**HexCer 18:1;O2/16:1**

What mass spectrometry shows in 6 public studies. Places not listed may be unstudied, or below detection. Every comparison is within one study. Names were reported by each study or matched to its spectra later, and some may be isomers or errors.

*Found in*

- liver (Mus musculus)	3 studies
- T3M4 cells (Homo sapiens)	1 study
- gastroesophageal junction (Mus musculus)	1 study
- liver tumor (Mus musculus)	1 study

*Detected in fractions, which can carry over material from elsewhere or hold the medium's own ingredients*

- SH-SY5Y cells, endolysosomes (Homo sapiens)	1 study